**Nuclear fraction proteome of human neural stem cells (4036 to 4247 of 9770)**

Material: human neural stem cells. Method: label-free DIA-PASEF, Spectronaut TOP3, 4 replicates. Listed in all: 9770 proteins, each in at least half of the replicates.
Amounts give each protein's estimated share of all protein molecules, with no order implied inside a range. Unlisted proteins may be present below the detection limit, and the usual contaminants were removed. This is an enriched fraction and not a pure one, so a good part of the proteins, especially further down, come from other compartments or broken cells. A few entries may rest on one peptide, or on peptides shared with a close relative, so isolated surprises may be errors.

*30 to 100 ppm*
Alanine--tRNA ligase, mitochondrial (AARS2); Costars family protein ABRACL (ABRACL); Alpha-actinin-3 (ACTN3); Actin-related protein 3B (ACTR3B); Disintegrin and metalloproteinase domain-containing protein 9 (ADAM9); Archaemetzincin-2 (AMZ2); Ankyrin repeat and MYND domain-containing protein 2 (ANKMY2); Rho guanine nucleotide exchange factor 26 (ARHGEF26); Sodium/potassium-transporting ATPase subunit alpha-3 (ATP1A3); V-type proton ATPase subunit B, kidney isoform (ATP6V1B1); V-type proton ATPase subunit C 1 (ATP6V1C1); UDP-GalNAc:beta-1,3-N-acetylgalactosaminyltransferase 1 (B3GALNT1); BRISC and BRCA1-A complex member 2 (BABAM2); Large proline-rich protein BAG6 (BAG6); Bromodomain adjacent to zinc finger domain protein 2B (BAZ2B); BCL-6 corepressor (BCOR); Biliverdin reductase A (BLVRA); Breast cancer type 2 susceptibility protein (BRCA2); Protein Njmu-R1 (C17orf75); UPF0461 protein C5orf24 (C5orf24); Carbonic anhydrase 4 (CA4); Calpain-2 catalytic subunit (CAPN2); CASP8-associated protein 2 (CASP8AP2); Carbonyl reductase [NADPH] 1 (CBR1); Coiled-coil domain-containing protein 71L (CCDC71L); Coiled-coil domain-containing protein 85C (CCDC85C); Cyclin-T2 (CCNT2); Centromere protein K (CENPK).
CDGSH iron-sulfur domain-containing protein 1 (CISD1); H(+)/Cl(-) exchange transporter 6 (CLCN6); Coronin-2A (CORO2A); Protein cramped-like (CRAMP1); Protein cereblon (CRBN); Cortactin-binding protein 2 (CTTNBP2); CTTNBP2 N-terminal-like protein (CTTNBP2NL); Homeobox protein cut-like 1 (CUX1); Pre-mRNA-splicing factor CWC25 homolog (CWC25); Cytochrome b-245 light chain (CYBA); CXXC motif containing zinc binding protein (CZIB); DDB1- and CUL4-associated factor 15 (DCAF15); Dynactin subunit 1 (DCTN1); Disks large-associated protein 4 (DLGAP4); DnaJ homolog subfamily C member 21 (DNAJC21); Dystonin (DST); Ethylmalonyl-CoA decarboxylase (ECHDC1); Ephrin-B3 (EFNB3); EH domain-containing protein 1 (EHD1); Eukaryotic translation initiation factor 4 gamma 3 (EIF4G3); ER membrane protein complex subunit 10 (EMC10); Epidermal growth factor receptor kinase substrate 8 (EPS8); GTPase Era, mitochondrial (ERAL1); ETS domain-containing transcription factor ERF (ERF); Splicing factor ESS-2 homolog (ESS2); Constitutive coactivator of PPAR-gamma-like protein 1 (FAM120A); Fibroblast growth factor receptor 1 (FGFR1); Acidic fibroblast growth factor intracellular-binding protein (FIBP).
Peptidyl-prolyl cis-trans isomerase FKBP9 (FKBP9); Fibrinogen silencer-binding protein (FSBP); Fizzy-related protein homolog (FZR1); N-acetylgalactosaminyltransferase 7 (GALNT7); Lysosomal acid glucosylceramidase (GBA1); Glucocorticoid modulatory element-binding protein 1 (GMEB1); Guanine nucleotide-binding protein G(o) subunit alpha (GNAO1); Golgi integral membrane protein 4 (GOLIM4); Protein GOLM2 (GOLM2); Aspartate aminotransferase, cytoplasmic (GOT1); Protein GREB1 (GREB1); General transcription factor II-I repeat domain-containing protein 1 (GTF2IRD1); Hydroxyacyl-coenzyme A dehydrogenase, mitochondrial (HADH); Serine/threonine-protein kinase haspin (HASPIN); 3-hydroxyisobutyryl-CoA hydrolase, mitochondrial (HIBCH); Helicase-like transcription factor (HLTF); Homer protein homolog 2 (HOMER2); Hydroxysteroid dehydrogenase-like protein 2 (HSDL2); Inverted formin-2 (INF2); Inositol polyphosphate-5-phosphatase A (INPP5A); Integral membrane protein 2C (ITM2C); Probable JmjC domain-containing histone demethylation protein 2C (JMJD1C); Kelch repeat and BTB domain-containing protein 11 (KBTBD11); Ragulator complex protein LAMTOR3 (LAMTOR3); Lysophospholipid acyltransferase LPCAT4 (LPCAT4); Leucine-rich repeat and calponin homology domain-containing protein 2 (LRCH2); U6 snRNA-associated Sm-like protein LSm1 (LSM1); Melanoma-associated antigen D4 (MAGED4).
Mitogen-activated protein kinase kinase kinase kinase 3 (MAP4K3); Mini-chromosome maintenance complex-binding protein (MCMBP); Major facilitator superfamily domain-containing protein 3 (MFSD3); Methylmalonyl-CoA mutase, mitochondrial (MMUT); Mitochondrial pyruvate carrier 2 (MPC2); MAGUK p55 subfamily member 7 (MPP7); Large ribosomal subunit protein uL18m (MRPL18); Large ribosomal subunit protein uL24m (MRPL24); Large ribosomal subunit protein bL35m (MRPL35); Large ribosomal subunit protein mL43 (MRPL43); Large ribosomal subunit protein mL49 (MRPL49); Large ribosomal subunit protein mL50 (MRPL50); Small ribosomal subunit protein uS11m (MRPS11); Small ribosomal subunit protein bS18m (MRPS18C); Small ribosomal subunit protein mS25 (MRPS25); Myocardin-related transcription factor B (MRTFB); Mitochondrial fission process protein 1 (MTFP1); Phosphatidylinositol-3-phosphate phosphatase MTMR1 (MTMR1); N-alpha-acetyltransferase 16, NatA auxiliary subunit (NAA16); N-alpha-acetyltransferase 30 (NAA30); N-acetylneuraminate-9-phosphate synthase (NANS); NADH dehydrogenase [ubiquinone] 1 alpha subcomplex subunit 5 (NDUFA5); NADH dehydrogenase [ubiquinone] 1 alpha subcomplex assembly factor 3 (NDUFAF3); NADH dehydrogenase [ubiquinone] 1 beta subcomplex subunit 4 (NDUFB4); Ninein-like protein (NINL); Nardilysin (NRDC); Diphosphoinositol polyphosphate phosphohydrolase 1 (NUDT3); FMR1-interacting protein NUFIP2 (NUFIP2).
Numb-like protein (NUMBL); Protein OSCP1 (OSCP1); OTU domain-containing protein 4 (OTUD4); Prefoldin subunit 4 (PFDN4); PHD finger protein 23 (PHF23); PIH1 domain-containing protein 1 (PIH1D1); Phosphatidylinositol 5-phosphate 4-kinase type-2 beta (PIP4K2B); Protein O-linked-mannose beta-1,4-N-acetylglucosaminyltransferase 2 (POMGNT2); Protein O-mannosyl-transferase 1 (POMT1); Liprin-beta-1 (PPFIBP1); Serine/threonine-protein phosphatase 2A 65 kDa regulatory subunit A beta isoform (PPP2R1B); Protein phosphatase 3 catalytic subunit alpha (PPP3CA); Serine/threonine-protein phosphatase 4 catalytic subunit (PPP4C); Serine/threonine-protein phosphatase 6 catalytic subunit (PPP6C); Prolyl endopeptidase-like (PREPL); 5'-AMP-activated protein kinase subunit beta-2 (PRKAB2); Serine/threonine-protein kinase D3 (PRKD3); Proline-rich protein 14 (PRR14); Protein PRR14L (PRR14L); Presenilin-1 (PSEN1); 26S proteasome non-ATPase regulatory subunit 5 (PSMD5); Proteasome activator complex subunit 2 (PSME2); PSME3-interacting protein (PSME3IP1); Proteasome assembly chaperone 2 (PSMG2); Phosphoserine phosphatase (PSPH); Phosphatidylserine synthase 2 (PTDSS2); Receptor-type tyrosine-protein phosphatase S (PTPRS); Pseudouridylate synthase 1 homolog (PUS1).
Ras-related C3 botulinum toxin substrate 3 (RAC3); Ral GTPase-activating protein subunit alpha-2 (RALGAPA2); Ras-related protein Rap-2c (RAP2C); Reticulophagy regulator 3 (RETREG3); Refilin-B (RFLNB); DNA-binding protein RFX7 (RFX7); Ribonuclease H1 (RNASEH1); RING finger protein 214 (RNF214); Ras-related protein R-Ras (RRAS); RING1 and YY1-binding protein (RYBP); Myotubularin-related protein 5 (SBF1); Sodium channel modifier 1 (SCNM1); Protein transport protein Sec23B (SEC23B); Thioredoxin reductase-like selenoprotein T (SELENOT); Semaphorin-4B (SEMA4B); Secreted frizzled-related protein 1 (SFRP1); SH3 domain-binding glutamic acid-rich-like protein 3 (SH3BGRL3); Suppressor of IKBKE 1 (SIKE1); Spindle and kinetochore-associated protein 3 (SKA3); Solute carrier family 22 member 17 (SLC22A17); Electrogenic aspartate/glutamate antiporter SLC25A12, mitochondrial (SLC25A12); Long-chain fatty acid transport protein 4 (SLC27A4); Equilibrative nucleoside transporter 2 (SLC29A2); Proton-coupled zinc antiporter SLC30A9, mitochondrial (SLC30A9); Acetyl-coenzyme A transporter 1 (SLC33A1); Nucleotide sugar transporter SLC35B4 (SLC35B4); Choline transporter-like protein 2 (SLC44A2); Cationic amino acid transporter 3 (SLC7A3).
Sodium/hydrogen exchanger 1 (SLC9A1); SMC5-SMC6 complex localization factor protein 1 (SLF1); Sarcolemmal membrane-associated protein (SLMAP); Telomerase-binding protein EST1A (SMG6); Smoothelin (SMTN); Transcription factor SOX-11 (SOX11); Serine/threonine-protein kinase 24 (STK24); Serine/threonine-protein kinase 40 (STK40); Syntaxin-4 (STX4); Succinate--CoA ligase [ADP/GDP-forming] subunit alpha, mitochondrial (SUCLG1); SUN domain-containing protein 1 (SUN1); Transcription initiation factor TFIID subunit 2 (TAF2); Tax1-binding protein 3 (TAX1BP3); Tudor domain-containing protein 3 (TDRD3); Terminal nucleotidyltransferase 4B (TENT4B); Dimethyladenosine transferase 1, mitochondrial (TFB1M); Transcription factor Dp-1 (TFDP1); Protein TFG (TFG); TCF3 fusion partner (TFPT); Mitochondrial import inner membrane translocase subunit Tim17-B (TIMM17B); Transmembrane protein 14C (TMEM14C); Transmembrane protein 88 (TMEM88); Tripartite motif-containing protein 26 (TRIM26); Tetratricopeptide repeat protein 19, mitochondrial (TTC19); Dual specificity protein kinase TTK (TTK); Gamma-tubulin complex component 3 (TUBGCP3); Ubiquitin-ribosomal protein eL40 fusion protein (UBA52); E3 ubiquitin-protein ligase UBR4 (UBR4).
Cytochrome b-c1 complex subunit 8 (UQCRQ); Ventral anterior homeobox 1 (VAX1); Vam6/Vps39-like protein (VPS39); Serine/threonine-protein kinase VRK2 (VRK2); Vesicle transport through interaction with t-SNAREs homolog 1A (VTI1A); Actin nucleation-promoting factor WASL (WASL); WD repeat-containing protein 35 (WDR35); Protein YIF1A (YIF1A); Zinc finger and BTB domain-containing protein 21 (ZBTB21); Zinc finger CCCH domain-containing protein 7A (ZC3H7A); Zinc finger protein 217 (ZNF217); Zinc finger protein 354C (ZNF354C); Zinc finger protein 652 (ZNF652); Zinc finger protein 664 (ZNF664); Zinc finger protein 669 (ZNF669); Zinc finger protein 710 (ZNF710).